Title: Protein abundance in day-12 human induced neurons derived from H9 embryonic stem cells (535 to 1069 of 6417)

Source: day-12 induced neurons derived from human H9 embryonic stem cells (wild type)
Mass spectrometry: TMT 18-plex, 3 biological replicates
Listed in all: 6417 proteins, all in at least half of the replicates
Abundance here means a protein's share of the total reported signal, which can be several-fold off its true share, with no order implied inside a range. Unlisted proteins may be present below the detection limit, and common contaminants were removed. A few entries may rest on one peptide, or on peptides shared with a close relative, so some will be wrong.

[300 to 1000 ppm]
Gene name	Accession
AACS	Q86V21
ABI1	Q8IZP0
ACADSB	P45954
ACTL6A	O96019
ACTR2	P61160
ACY1	Q03154
ADK	P55263
ADNP	Q9H2P0
AFG3L2	Q9Y4W6
AGL	P35573
AHNAK	Q09666
AK3	Q9UIJ7
ALDH9A1	P49189
ANP32A	P39687
AP1B1	Q10567
ARCN1	P48444
ARGLU1	Q9NWB6
ARHGAP35	Q9NRY4
ARHGDIA	P52565
ARPC1A	Q92747
ARPC2	O15144
ARRB2	P32121
ATIC	P31939
ATL1	Q8WXF7
ATP5F1B	P06576
ATP6V0A1	Q93050
ATP6V1C1	P21283
ATP6V1E1	P36543
ATP6V1H	Q9UI12
ATXN10	Q9UBB4
BCLAF1	Q9NYF8
BOD1L1	Q8NFC6
CACNA2D1	P54289
CALM1	P62158
CALR	P27797
CALU	O43852
CAMK2D	Q13557
CAND1	Q86VP6
CARM1	Q86X55
CARS1	P49589
CBX5	P45973
CCAR1	Q8IX12
CCT4	P50991
CCT7	Q99832
CDC37	Q16543
CDC42	P60953
CDS2	O95674
CEP170	Q5SW79
CHAMP1	Q96JM3
CLASP1	Q7Z460
CLIC1	O00299
CMAS	Q8NFW8
CNOT1	A5YKK6
CNP	P09543
CNTN1	Q12860
COPA	P53621
COPS4	Q9BT78
CORO1C	Q9ULV4
CORO7	P57737
COX5A	P20674
CPS1	P31327
CPSF7	Q8N684
CPVL	Q9H3G5
CRNKL1	Q9BZJ0
CSDE1	O75534
CSNK2A1	P68400
CTNNA2	P26232
CTSA	P10619
DBNL	Q9UJU6
DCTN1	Q14203
DDAH1	O94760
DDX21	Q9NR30
DEK	P35659
DHX30	Q7L2E3
DIDO1	Q9BTC0
DNAJC13	O75165
DNAJC19	Q96DA6
DPP3	Q9NY33
DTYMK	P23919
DUSP3	P51452
DYNC1LI2	O43237
DYNLL1	P63167
EFNB1	P98172
EIF3B	P55884
EIF4A2	Q14240
ELAC2	Q9BQ52
ELMOD2	Q8IZ81
EPS15	P42566
EPS15L1	Q9UBC2
ESD	P10768
ETFB	P38117
EXOC2	Q96KP1
EXOC7	Q9UPT5
FAM171A1	Q5VUB5
FAU	E9PR30
FERMT2	Q96AC1
FH	P07954
FLII	Q13045
FLOT1	O75955
FLOT2	Q14254
GAPVD1	Q14C86
GCN1	Q92616
GEMIN5	Q8TEQ6
GIGYF2	Q6Y7W6
GLRX3	O76003
GLUD1	P00367
GNB4	Q9HAV0
GOLIM4	O00461
GPCPD1	Q9NPB8
GSN	P06396
GSPT1	P15170
GSTM2	P28161
GSTP1	P09211
GTF3C3	Q9Y5Q9
H1-2	P16403
H2BC18	Q5QNW6
H4C1	P62805
HCFC1	P51610
HECTD4	F8VWT9
HIBCH	Q6NVY1
HK1	P19367
HMGB2	P26583
HMGN2	P05204
HMOX2	P30519
HNRNPC	P07910
HNRNPH1	P31943
HNRNPL	P14866
HNRNPU	Q00839
HSD17B4	P51659
HTT	P42858
IARS2	Q9NSE4
INTS3	Q68E01
IQGAP1	P46940
ITGA7	Q13683
IVD	P26440
KIF21A	Q7Z4S6
KIF2A	O00139
L1CAM	P32004
LAMA5	O15230
LDHA	P00338
LETM1	O95202
LMAN2L	Q9H0V9
LONP1	P36776
LSS	P48449
MACF1	Q9UPN3
MAGED2	Q9UNF1
MAPRE1	Q15691
MAPRE2	Q15555
MAT2A	P31153
MB21D2	Q8IYB1
MCM4	P33991
MDC1	Q14676
MDH1	P40925
MINPP1	Q9UNW1
MLEC	Q14165
MRPL1	Q9BYD6
MRPL46	Q9H2W6
MSH2	P43246
MSI1	O43347
MTCL3	Q5TF21
MTREX	P42285
NAE1	Q13564
NAMPT	P43490
NANS	Q9NR45
NAXE	Q8NCW5
NDUFA9	Q16795
NDUFS1	P28331
NDUFS2	O75306
NEK7	Q8TDX7
NHLRC2	Q8NBF2
NMT1	P30419
NONO	Q15233
NOP58	Q9Y2X3
NSFL1C	Q9UNZ2
NSUN2	Q08J23
NUCKS1	Q9H1E3
NUMA1	Q14980
NUP155	O75694
NUP205	Q92621
NUP54	Q7Z3B4
NUP62	P37198
OPA1	O60313
OSBPL9	Q96SU4
PABPC4	Q13310
PAFAH1B1	P43034
PAICS	P22234
PAK2	Q13177
PAPOLA	P51003
PAPSS1	O43252
PDCD6IP	Q8WUM4
PDS5A	Q29RF7
PFAS	O15067
PFKM	P08237
PGD	P52209
PGM1	P36871
PHYHIPL	Q96FC7
PITRM1	Q5JRX3
PLEC	Q15149
PLPBP	O94903
PLXNA3	P51805
PLXNB2	O15031
PMPCB	O75439
POR	P16435
POTEI	P0CG38
POU3F2	P20265
PPM1B	O75688
PPM1G	O15355
PPP1R10	Q96QC0
PPP1R8	Q12972
PPP2R1A	P30153
PPP5C	P53041
PRKAR2B	P31323
PRPF19	Q9UMS4
PRPF31	Q8WWY3
PSAT1	Q9Y617
PSIP1	O75475
PSMA1	P25786
PSMC2	P35998
PSMC3	P17980
PSMC4	P43686
PTBP1	P26599
PTBP3	O95758
PTK7	Q13308
PTPN9	P43378
PYGL	P06737
QPRT	Q15274
RAB3A	P20336
RAB5C	P51148
RABGAP1	Q9Y3P9
RACK1	P63244
RAD21	O60216
RANBP1	P43487
RANBP2	P49792
RBM22	Q9NW64
RBM5	P52756
RBMX	P38159
RCC1	P18754
RECQL	P46063
RNF40	O75150
ROBO2	Q9HCK4
RPA1	P27694
RPL13A	P40429
RPL17	P18621
RPL19	P84098
RPL23A	P62750
RPL29	P47914
RPL9	P32969
RPS5	P46782
RPS9	P46781
RRBP1	Q9P2E9
RSF1	Q96T23
SARM1	Q6SZW1
SART1	O43290
SCFD1	Q8WVM8
SCP2	P22307
SCRN1	Q12765
SCRN3	Q0VDG4
SDK1	Q7Z5N4
SEC23A	Q15436
SEC23IP	Q9Y6Y8
SEC31A	O94979
SEC63	Q9UGP8
SELENOH	Q8IZQ5
SEPTIN3	Q9UH03
SEPTIN7	Q16181
SERPINH1	P50454
SF3A2	Q15428
SF3B1	O75533
SHMT2	P34897
SIN3A	Q96ST3
SLC12A2	P55011
SLC25A11	Q02978
SLC25A3	Q00325
SLC25A4	P12235
SNAP91	O60641
SNRNP40	Q96DI7
SNRNP70	P08621
SNRPA1	P09661
SNX4	O95219
SPIN1	Q9Y657
SPTBN1	Q01082
SQLE	Q14534
SRGAP3	O43295
SRP54	P61011
STRAP	Q9Y3F4
SUPT16H	Q9Y5B9
SUPT6H	Q7KZ85
TBCB	Q99426
TBCE	Q15813
TBL1XR1	Q9BZK7
TBL2	Q9Y4P3
TERF2IP	Q9NYB0
TJP1	G3V1L9
TKT	P29401
TLN1	Q9Y490
TLN2	Q9Y4G6
TMOD3	Q9NYL9
TOP1	P11387
TPM2	P07951
TPR	P12270
TRAP1	Q12931
TRIM2	Q9C040
TRIO	O75962
TRMT10C	Q7L0Y3
TUBB2A	Q13885
TUBB2B	Q9BVA1
TWF1	Q12792
TXNRD1	Q16881
UBA1	P22314
UBE2N	P61088
UFL1	O94874
USP10	Q14694
USP14	P54578
USP47	Q96K76
VDAC1	P21796
VIM	P08670
VPS13C	Q709C8
VPS26A	O75436
VPS35	Q96QK1
WASHC2A	Q641Q2
WDR44	Q5JSH3
XPNPEP1	Q9NQW7
XRCC5	P13010
XRN2	Q9H0D6
YKT6	O15498
YWHAZ	P63104
ZFR	Q96KR1
ZMYND8	Q9ULU4
ZYX	Q15942

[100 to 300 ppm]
Gene	Accession
AAAS	Q9NRG9
AAK1	Q2M2I8
AASS	Q9UDR5
ACAD9	Q9H845
ACLY	P53396
ACTB	P60709
ACTL6B	O94805
ADD1	P35611
ADH5	P11766
AKAP13	Q12802
ALDH1A1	P00352
ANAPC5	Q9UJX4
ANXA5	P08758
AP2A1	O95782
APP	P05067
ARID1A	O14497
ASMTL	O95671
ATAD2B	Q9ULI0
ATP1A1	P05023
ATP6V1B2	P21281
ATRX	P46100
BAG3	O95817
BPTF	Q12830
BZW1	Q7L1Q6
CAPZA1	P52907
CDC42BPB	Q9Y5S2
CHD7	Q9P2D1
CKMT1A	P12532
CLASRP	Q8N2M8
CLCC1	Q96S66
CLGN	O14967
CNTN2	Q02246
CNTNAP2	Q9UHC6
CPE	P16870
CRAT	P43155
CTBP1	Q13363
CTR9	Q6PD62
CUL2	Q13617
DBI	P07108
DECR1	Q16698
DIS3L2	Q8IYB7
DLAT	P10515
DNAJC5	Q9H3Z4
DNM1L	O00429
DYNLRB1	Q9NP97
EEFSEC	P57772
EIF3I	Q13347
EMC1	Q8N766
EMC3	Q9P0I2
ENO1	P06733
ERGIC1	Q969X5
EWSR1	Q01844
EXOSC2	Q13868
FAHD2B	Q6P2I3
FARSB	Q9NSD9
FASN	P49327
FAT3	Q8TDW7
FDFT1	P37268
FDPS	P14324
FKBP5	Q13451
FMNL2	Q96PY5
FTSJ3	Q8IY81
FXR1	P51114
G3BP2	Q9UN86
GBE1	Q04446
GLDC	P23378
GLOD4	Q9HC38
GNAS	Q5JWF2
GOLGA4	Q13439
GOLGB1	Q14789
GSR	P00390
GTF3C1	Q12789
HARS1	P12081
HDAC2	Q92769
HDGF	P51858
HEATR1	Q9H583
HINT2	Q9BX68
HMGN5	P82970
HSPA12A	O43301
HSPE1	P61604
IDI1	Q13907
IGF2R	P11717
KALRN	O60229
KIF4A	O95239
LARS2	Q15031
LLGL1	Q15334
MAIP1	Q8WWC4
MAN2B1	O00754
MAP1LC3B2	A6NCE7
MAPK1	P28482
MAPK8IP3	Q9UPT6
ME2	P23368
MFAP1	P55081
MRPL13	Q9BYD1
MRPS9	P82933
MSN	P26038
MTA1	Q13330
MVP	Q14764
NAA35	Q5VZE5
NARS1	O43776
NAT10	Q9H0A0
NCAPG	Q9BPX3
NCKAP1	Q9Y2A7
NEO1	Q92859
NUCB2	P80303
NUDT15	Q9NV35
NUP107	P57740
NUP133	Q8WUM0
NUP160	Q12769
PACS1	Q6VY07
PAK3	O75914
PALS1	Q8N3R9
PARK7	Q99497
PBX3	P40426
PCBP2	Q15366
PCCA	P05165
PCNA	P12004
PDCD6	O75340
PDHA1	P08559
PDIA5	Q14554
PFKL	P17858
PIR	O00625
PITPNA	Q00169
PLCG1	P19174
PLEKHA5	Q9HAU0
PLIN3	O60664
PLS3	P13797
PLXNA1	Q9UIW2
PMPCA	Q10713
POGZ	Q7Z3K3
PPP1CB	P62140
PPP1R12A	O14974
PPP2R1B	P30154
PRKAR2A	P13861
PRKCSH	K7ELL7
PRPF3	O43395
PSMB2	P49721
PSMD13	Q9UNM6
PTCD3	Q96EY7
PTPRS	Q13332
PTRHD1	Q6GMV3
RAB15	P59190
RAB2B	Q8WUD1
RAB3GAP1	Q15042
RAB3GAP2	Q9H2M9
RAB6A	P20340
RAB9B	Q9NP90
RALGAPA1	Q6GYQ0
RBBP4	Q09028
RELCH	Q9P260
RMDN1	Q96DB5
RNMT	O43148
RNPEP	Q9H4A4
RO60	P10155
RPL5	P46777
RPS11	P62280
RPS6	P62753
RPS6KA1	Q15418
RRP1B	Q14684
RSL1D1	O76021
SAFB	Q15424
SARS1	P49591
SART3	Q15020
SDF2	Q99470
SEC24B	O95487
SETDB1	Q15047
SMARCE1	Q969G3
SMG8	Q8ND04
SMU1	Q2TAY7
SNRPD2	P62316
SNX2	O60749
SNX6	Q9UNH7
SON	P18583
SPAG9	O60271
SRP68	Q9UHB9
SRP72	O76094
SRPRA	P08240
STRN3	Q13033
STT3B	Q8TCJ2
SUCLG1	P53597
SUGT1	Q9Y2Z0
SVIL	O95425
SYMPK	Q92797
TGFBR1	P36897
TOMM5	Q8N4H5
TOP2A	P11388
TOR1AIP1	Q5JTV8
TPP2	P29144
TPT1	P13693
TSC2	P49815
TSC22D1	Q15714
TTC28	Q96AY4
TXNL1	O43396
UBE4B	O95155
UGP2	Q16851
UQCRC1	P31930
USP9X	Q93008
VAT1	Q99536
VCPIP1	Q96JH7
VTA1	Q9NP79
WBP11	Q9Y2W2
WDR48	Q8TAF3
YARS1	P54577
ZC3H15	Q8WU90
ZC3H7B	Q9UGR2
ZCCHC8	Q6NZY4